**Gallus gallus CHST3 Carbohydrate sulfotransferase 3**

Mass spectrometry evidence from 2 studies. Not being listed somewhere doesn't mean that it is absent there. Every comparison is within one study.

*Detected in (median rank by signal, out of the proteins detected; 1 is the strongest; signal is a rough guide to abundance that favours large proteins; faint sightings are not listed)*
• DF-1 cells (Gallus gallus with Infectious bursal disease virus) [rank 1900 of 2900 (1 study)]
• DF-1 cells [rank 1900 of 2800 (1 study)]

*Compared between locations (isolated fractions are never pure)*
• migrasomes (collagen) vs cell body [Gallus gallus embryo cells]: 1.8-fold higher (n=3)
• migrasomes (trypsin) vs cell body [Gallus gallus embryo cells]: 1.6-fold higher (n=2)